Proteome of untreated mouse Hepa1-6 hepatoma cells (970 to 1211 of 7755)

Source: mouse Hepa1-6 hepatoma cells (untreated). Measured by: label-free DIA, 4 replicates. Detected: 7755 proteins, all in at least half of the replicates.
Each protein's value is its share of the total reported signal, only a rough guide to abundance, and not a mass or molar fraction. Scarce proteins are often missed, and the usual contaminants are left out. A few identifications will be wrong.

970. Eif2b1 (Translation initiation factor eIF2B subunit alpha) [0.017%]
971. Trim33 (E3 ubiquitin-protein ligase TRIM33) [0.017%]
972. Tubgcp3 (Gamma-tubulin complex component 3) [0.017%]
973. Nutf2 (Nuclear transport factor 2) [0.016%]
974. Fundc2 (FUN14 domain-containing protein 2) [0.016%]
975. Cse1l (Exportin-2) [0.016%]
976. Spcs2 (Signal peptidase complex subunit 2) [0.016%]
977. Mcm2 (DNA replication licensing factor MCM2) [0.016%]
978. Efhd2 (EF-hand domain-containing protein D2) [0.016%]
979. Erp29 (Endoplasmic reticulum resident protein 29) [0.016%]
980. Camsap2 (Calmodulin-regulated spectrin-associated protein 2) [0.016%]
981. Ppp1cc (Serine/threonine-protein phosphatase PP1-gamma catalytic subunit) [0.016%]
982. Alg11 (GDP-Man:Man(3)GlcNAc(2)-PP-Dol alpha-1,2-mannosyltransferase) [0.016%]
983. Smg1 (Serine/threonine-protein kinase SMG1) [0.016%]
984. Ttll12 (Tubulin--tyrosine ligase-like protein 12) [0.016%]
985. Pds5b (Sister chromatid cohesion protein PDS5 homolog B) [0.016%]
986. Por (NADPH--cytochrome P450 reductase) [0.016%]
987. Dad1 (Dolichyl-diphosphooligosaccharide--protein glycosyltransferase subunit DAD1) [0.016%]
988. Tnfrsf10b (Tumor necrosis factor receptor superfamily member 10B) [0.016%]
989. Hdac1 (Histone deacetylase 1) [0.016%]
990. Nolc1 (Nucleolar and coiled-body phosphoprotein 1) [0.016%]
991. Baiap2l1 (BAR/IMD domain-containing adapter protein 2-like 1) [0.016%]
992. Ogdh (2-oxoglutarate dehydrogenase complex component E1) [0.016%]
993. Afg3l1 (Mitochondrial inner membrane m-AAA protease component AFG3L1) [0.016%]
994. Nip7 (60S ribosome subunit biogenesis protein NIP7 homolog) [0.016%]
995. Cmpk1 (UMP-CMP kinase) [0.016%]
996. Pdcd6ip (Programmed cell death 6-interacting protein) [0.016%]
997. Pfdn6 (Prefoldin subunit 6) [0.016%]
998. Matr3 (Matrin-3) [0.016%]
999. Cdk11b (Cyclin-dependent kinase 11B) [0.016%]
1000. Abce1 (ATP-binding cassette sub-family E member 1) [0.016%]
1001. Atp6v1b2 (V-type proton ATPase subunit B, brain isoform) [0.016%]
1002. Decr1 (2,4-dienoyl-CoA reductase [(3E)-enoyl-CoA-producing], mitochondrial) [0.016%]
1003. Rbm39 (RNA-binding protein 39) [0.016%]
1004. Usp34 (Ubiquitin carboxyl-terminal hydrolase 34) [0.016%]
1005. Upf1 (Regulator of nonsense transcripts 1) [0.016%]
1006. Stra6 (Receptor for retinol uptake STRA6) [0.016%]
1007. Pycr3 (Pyrroline-5-carboxylate reductase 3) [0.016%]
1008. Apoe (Apolipoprotein E) [0.016%]
1009. Noc3l (Nucleolar complex protein 3 homolog) [0.016%]
1010. Dlst (Dihydrolipoyllysine-residue succinyltransferase component of 2-oxoglutarate dehydrogenase complex, mitochondrial) [0.016%]
1011. Sec61b (Protein transport protein Sec61 subunit beta) [0.016%]
1012. Eif1 (Eukaryotic translation initiation factor 1) [0.016%]
1013. Naxe (NAD(P)H-hydrate epimerase) [0.016%]
1014. Urod (Uroporphyrinogen decarboxylase) [0.016%]
1015. Cox5b (Cytochrome c oxidase subunit 5B, mitochondrial) [0.016%]
1016. Tbca (Tubulin-specific chaperone A) [0.016%]
1017. Fabp4 (Fatty acid-binding protein, adipocyte) [0.016%]
1018. Vps35 (Vacuolar protein sorting-associated protein 35) [0.016%]
1019. Snx2 (Sorting nexin-2) [0.016%]
1020. Epha2 (Ephrin type-A receptor 2) [0.016%]
1021. Snrpa (U1 small nuclear ribonucleoprotein A) [0.016%]
1022. Dld (Dihydrolipoyl dehydrogenase, mitochondrial) [0.016%]
1023. Eif4g1 (Eukaryotic translation initiation factor 4 gamma 1) [0.016%]
1024. Bag2 (BAG family molecular chaperone regulator 2) [0.015%]
1025. Fech (Ferrochelatase, mitochondrial) [0.015%]
1026. Pdap1 (28 kDa heat- and acid-stable phosphoprotein) [0.015%]
1027. Ddx17 (Probable ATP-dependent RNA helicase DDX17) [0.015%]
1028. Slc2a1 (Solute carrier family 2, facilitated glucose transporter member 1) [0.015%]
1029. L3hypdh (Trans-L-3-hydroxyproline dehydratase) [0.015%]
1030. Unc5b (Netrin receptor UNC5B) [0.015%]
1031. Idh3g (Isocitrate dehydrogenase [NAD] subunit gamma 1, mitochondrial) [0.015%]
1032. Rbfox2 (RNA binding protein fox-1 homolog 2) [0.015%]
1033. Mfge8 (Lactadherin) [0.015%]
1034. Znrd2 (Protein ZNRD2) [0.015%]
1035. Api5 (Apoptosis inhibitor 5) [0.015%]
1036. Rrp9 (U3 small nucleolar RNA-interacting protein 2) [0.015%]
1037. Ppp5c (Serine/threonine-protein phosphatase 5) [0.015%]
1038. Mtus2 (Microtubule-associated tumor suppressor candidate 2 homolog) [0.015%]
1039. Tulp3 (Tubby-related protein 3) [0.015%]
1040. Clta (Clathrin light chain A) [0.015%]
1041. Pin1 (Peptidyl-prolyl cis-trans isomerase NIMA-interacting 1) [0.015%]
1042. Wdr70 (WD repeat-containing protein 70) [0.015%]
1043. Smg9 (Nonsense-mediated mRNA decay factor SMG9) [0.015%]
1044. Sdha (Succinate dehydrogenase [ubiquinone] flavoprotein subunit, mitochondrial) [0.015%]
1045. Derl1 (Derlin-1) [0.015%]
1046. Sf3a1 (Splicing factor 3A subunit 1) [0.015%]
1047. Clu (Clusterin) [0.015%]
1048. Pfdn1 (Prefoldin subunit 1) [0.015%]
1049. Psmd8 (26S proteasome non-ATPase regulatory subunit 8) [0.015%]
1050. Ndufa8 (NADH dehydrogenase [ubiquinone] 1 alpha subcomplex subunit 8) [0.015%]
1051. Fxr1 (RNA-binding protein FXR1) [0.015%]
1052. Dnttip2 (Deoxynucleotidyltransferase terminal-interacting protein 2) [0.015%]
1053. Pkn2 (Serine/threonine-protein kinase N2) [0.015%]
1054. Immt (MICOS complex subunit Mic60) [0.015%]
1055. Galk1 (Galactokinase) [0.015%]
1056. Carmil1 (F-actin-uncapping protein LRRC16A) [0.015%]
1057. Dpysl2 (Dihydropyrimidinase-related protein 2) [0.015%]
1058. Hdgf (Hepatoma-derived growth factor) [0.015%]
1059. Itga3 (Integrin alpha-3) [0.015%]
1060. Pdcd5 (Programmed cell death protein 5) [0.015%]
1061. Copb2 (Coatomer subunit beta') [0.015%]
1062. RTRAF (RNA transcription, translation and transport factor protein) [0.015%]
1063. Acsl5 (Long-chain-fatty-acid--CoA ligase 5) [0.015%]
1064. Arfip1 (Arfaptin-1) [0.015%]
1065. Sephs1 (Selenide, water dikinase 1) [0.015%]
1066. Slc12a7 (Solute carrier family 12 member 7) [0.015%]
1067. Snrnp70 (U1 small nuclear ribonucleoprotein 70 kDa) [0.015%]
1068. Kctd12 (BTB/POZ domain-containing protein KCTD12) [0.015%]
1069. Bccip (BRCA2 and CDKN1A-interacting protein) [0.015%]
1070. Smyd2 (N-lysine methyltransferase SMYD2) [0.015%]
1071. Gart (Trifunctional purine biosynthetic protein adenosine-3) [0.015%]
1072. Tpd52l2 (Tumor protein D54) [0.015%]
1073. Puf60 (Poly(U)-binding-splicing factor PUF60) [0.015%]
1074. G6pdx (Glucose-6-phosphate 1-dehydrogenase X) [0.015%]
1075. Tsfm (Elongation factor Ts, mitochondrial) [0.015%]
1076. Csrp1 (Cysteine and glycine-rich protein 1) [0.015%]
1077. Mat2b (Methionine adenosyltransferase 2 subunit beta) [0.015%]
1078. Hyou1 (Hypoxia up-regulated protein 1) [0.015%]
1079. Ddx1 (ATP-dependent RNA helicase DDX1) [0.015%]
1080. Capns1 (Calpain small subunit 1) [0.015%]
1081. Eftud2 (116 kDa U5 small nuclear ribonucleoprotein component) [0.015%]
1082. Epb41l2 (Band 4.1-like protein 2) [0.015%]
1083. Spry4 (Protein sprouty homolog 4) [0.015%]
1084. Tmem14c (Transmembrane protein 14C) [0.015%]
1085. Ncor2 (Nuclear receptor corepressor 2) [0.015%]
1086. Nifk (MKI67 FHA domain-interacting nucleolar phosphoprotein) [0.015%]
1087. Hnrnpul2 (Heterogeneous nuclear ribonucleoprotein U-like protein 2) [0.015%]
1088. Stmn1 (Stathmin) [0.015%]
1089. Ufm1 (Ubiquitin-fold modifier 1) [0.015%]
1090. Lsm4 (U6 snRNA-associated Sm-like protein LSm4) [0.015%]
1091. Sgpl1 (Sphingosine-1-phosphate lyase 1) [0.015%]
1092. Nt5dc3 (5'-nucleotidase domain-containing protein 3) [0.015%]
1093. M6pr (Cation-dependent mannose-6-phosphate receptor) [0.015%]
1094. Nmt1 (Glycylpeptide N-tetradecanoyltransferase 1) [0.015%]
1095. Tmem43 (Transmembrane protein 43) [0.015%]
1096. Acads (Short-chain specific acyl-CoA dehydrogenase, mitochondrial) [0.015%]
1097. Pafah1b1 (Platelet-activating factor acetylhydrolase IB subunit beta) [0.015%]
1098. Etfb (Electron transfer flavoprotein subunit beta) [0.015%]
1099. Copa (Coatomer subunit alpha) [0.014%]
1100. Cdk5rap3 (CDK5 regulatory subunit-associated protein 3) [0.014%]
1101. Hacd3 (Very-long-chain (3R)-3-hydroxyacyl-CoA dehydratase 3) [0.014%]
1102. Smap1 (Stromal membrane-associated protein 1) [0.014%]
1103. Tmed9 (Transmembrane emp24 domain-containing protein 9) [0.014%]
1104. Sarnp (SAP domain-containing ribonucleoprotein) [0.014%]
1105. Dazap1 (DAZ-associated protein 1) [0.014%]
1106. Acaa2 (3-ketoacyl-CoA thiolase, mitochondrial) [0.014%]
1107. Uqcr10 (Cytochrome b-c1 complex subunit 9) [0.014%]
1108. Hibadh (3-hydroxyisobutyrate dehydrogenase, mitochondrial) [0.014%]
1109. Dcakd (Dephospho-CoA kinase domain-containing protein) [0.014%]
1110. Ptbp3 (Polypyrimidine tract-binding protein 3) [0.014%]
1111. Ddx24 (ATP-dependent RNA helicase DDX24) [0.014%]
1112. Cers2 (Ceramide synthase 2) [0.014%]
1113. Sgta (Small glutamine-rich tetratricopeptide repeat-containing protein alpha) [0.014%]
1114. Agpat5 (1-acyl-sn-glycerol-3-phosphate acyltransferase epsilon) [0.014%]
1115. Angel2 (Protein angel homolog 2) [0.014%]
1116. Erp44 (Endoplasmic reticulum resident protein 44) [0.014%]
1117. Ascc1 (Activating signal cointegrator 1 complex subunit 1) [0.014%]
1118. Pafah1b3 (Platelet-activating factor acetylhydrolase IB subunit alpha1) [0.014%]
1119. Exosc6 (Exosome complex component MTR3) [0.014%]
1120. Cog2 (Conserved oligomeric Golgi complex subunit 2) [0.014%]
1121. Man1b1 (Endoplasmic reticulum mannosyl-oligosaccharide 1,2-alpha-mannosidase) [0.014%]
1122. Ate1 (Arginyl-tRNA--protein transferase 1) [0.014%]
1123. Slc25a1 (Tricarboxylate transport protein, mitochondrial) [0.014%]
1124. Dpp3 (Dipeptidyl peptidase 3) [0.014%]
1125. Rsl1d1 (Ribosomal L1 domain-containing protein 1) [0.014%]
1126. Bola2 (BolA-like protein 2) [0.014%]
1127. Idi1 (Isopentenyl-diphosphate Delta-isomerase 1) [0.014%]
1128. Cox6c (Cytochrome c oxidase subunit 6C) [0.014%]
1129. Ddx6 (Probable ATP-dependent RNA helicase DDX6) [0.014%]
1130. Nipsnap2 (Protein NipSnap homolog 2) [0.014%]
1131. Snrpc (U1 small nuclear ribonucleoprotein C) [0.014%]
1132. Lsm12 (Protein LSM12) [0.014%]
1133. Prkaa1 (5'-AMP-activated protein kinase catalytic subunit alpha-1) [0.014%]
1134. Atp6v1h (V-type proton ATPase subunit H) [0.014%]
1135. Gmfb (Glia maturation factor beta) [0.014%]
1136. Zswim8 (Zinc finger SWIM domain-containing protein 8) [0.014%]
1137. Rcc1 (Regulator of chromosome condensation) [0.014%]
1138. Psme1 (Proteasome activator complex subunit 1) [0.014%]
1139. Copb1 (Coatomer subunit beta) [0.014%]
1140. Myo18a (Unconventional myosin-XVIIIa) [0.014%]
1141. Tsr1 (Pre-rRNA-processing protein TSR1 homolog) [0.014%]
1142. Capn2 (Calpain-2 catalytic subunit) [0.014%]
1143. Vapa (Vesicle-associated membrane protein-associated protein A) [0.014%]
1144. Frk (Tyrosine-protein kinase FRK) [0.014%]
1145. Cd44 (CD44 antigen) [0.014%]
1146. Tomm22 (Mitochondrial import receptor subunit TOM22 homolog) [0.014%]
1147. Osbpl9 (Oxysterol-binding protein-related protein 9) [0.014%]
1148. Vbp1 (Prefoldin subunit 3) [0.014%]
1149. Ndufa6 (NADH dehydrogenase [ubiquinone] 1 alpha subcomplex subunit 6) [0.014%]
1150. Ranbp9 (Ran-binding protein 9) [0.014%]
1151. Arl1 (ADP-ribosylation factor-like protein 1) [0.014%]
1152. Yars2 (Tyrosine--tRNA ligase, mitochondrial) [0.013%]
1153. Jpt1 (Jupiter microtubule associated homolog 1) [0.013%]
1154. Grpel1 (GrpE protein homolog 1, mitochondrial) [0.013%]
1155. Utp14a (U3 small nucleolar RNA-associated protein 14 homolog A) [0.013%]
1156. Pdxk (Pyridoxal kinase) [0.013%]
1157. Polr1c (DNA-directed RNA polymerases I and III subunit RPAC1) [0.013%]
1158. Myef2 (Myelin expression factor 2) [0.013%]
1159. Vti1b (Vesicle transport through interaction with t-SNAREs homolog 1B) [0.013%]
1160. Wapl (Wings apart-like protein homolog) [0.013%]
1161. Lrba (Lipopolysaccharide-responsive and beige-like anchor protein) [0.013%]
1162. Sf3b6 (Splicing factor 3B subunit 6) [0.013%]
1163. Polr1g (DNA-directed RNA polymerase I subunit RPA34) [0.013%]
1164. Suz12 (Polycomb protein Suz12) [0.013%]
1165. Atp6v1c1 (V-type proton ATPase subunit C 1) [0.013%]
1166. Bsg (Basigin) [0.013%]
1167. Grk2 (Beta-adrenergic receptor kinase 1) [0.013%]
1168. Ciapin1 (Anamorsin) [0.013%]
1169. Sdad1 (Protein SDA1 homolog) [0.013%]
1170. Mrpl38 (Large ribosomal subunit protein mL38) [0.013%]
1171. Snrpa1 (U2 small nuclear ribonucleoprotein A') [0.013%]
1172. Ddx50 (ATP-dependent RNA helicase DDX50) [0.013%]
1173. Anp32a (Acidic leucine-rich nuclear phosphoprotein 32 family member A) [0.013%]
1174. Ncapd2 (Condensin complex subunit 1) [0.013%]
1175. Psmg3 (Proteasome assembly chaperone 3) [0.013%]
1176. Rab18 (Ras-related protein Rab-18) [0.013%]
1177. Igf2bp3 (Insulin-like growth factor 2 mRNA-binding protein 3) [0.013%]
1178. Sec13 (Protein SEC13 homolog) [0.013%]
1179. Sec23b (Protein transport protein Sec23B) [0.013%]
1180. B2m (Beta-2-microglobulin) [0.013%]
1181. Hat1 (Histone acetyltransferase type B catalytic subunit) [0.013%]
1182. Mrps30 (Large ribosomal subunit protein mL65) [0.013%]
1183. Sf3a2 (Splicing factor 3A subunit 2) [0.013%]
1184. Hadhb (Trifunctional enzyme subunit beta, mitochondrial) [0.013%]
1185. Pgm1 (Phosphoglucomutase-1) [0.013%]
1186. Atg3 (Ubiquitin-like-conjugating enzyme ATG3) [0.013%]
1187. Septin9 (Septin-9) [0.013%]
1188. Tcerg1 (Transcription elongation regulator 1) [0.013%]
1189. Rpl22l1 (Ribosomal protein eL22-like 1) [0.013%]
1190. Arfgef1 (Brefeldin A-inhibited guanine nucleotide-exchange protein 1) [0.013%]
1191. Mcm4 (DNA replication licensing factor MCM4) [0.013%]
1192. Wasf2 (Actin-binding protein WASF2) [0.013%]
1193. Lgals8 (Galectin-8) [0.013%]
1194. Dkc1 (H/ACA ribonucleoprotein complex subunit DKC1) [0.013%]
1195. Sbno1 (Protein strawberry notch homolog 1) [0.013%]
1196. Ilf3 (Interleukin enhancer-binding factor 3) [0.013%]
1197. Usp7 (Ubiquitin carboxyl-terminal hydrolase 7) [0.013%]
1198. Ralb (Ras-related protein Ral-B) [0.013%]
1199. Cavin1 (Caveolae-associated protein 1) [0.013%]
1200. Plpbp (Pyridoxal phosphate homeostasis protein) [0.013%]
1201. Mrto4 (mRNA turnover protein 4 homolog) [0.013%]
1202. Edc4 (Enhancer of mRNA-decapping protein 4) [0.013%]
1203. Scyl2 (SCY1-like protein 2) [0.013%]
1204. Tmco1 (Calcium load-activated calcium channel) [0.013%]
1205. Rae1 (mRNA export factor) [0.013%]
1206. Slc25a10 (Mitochondrial dicarboxylate carrier) [0.013%]
1207. Washc4 (WASH complex subunit 4) [0.013%]
1208. Zmpste24 (CAAX prenyl protease 1 homolog) [0.013%]
1209. Ppm1a (Protein phosphatase 1A) [0.013%]
1210. Fyttd1 (UAP56-interacting factor) [0.013%]
1211. Rabgef1 (Rab5 GDP/GTP exchange factor) [0.013%]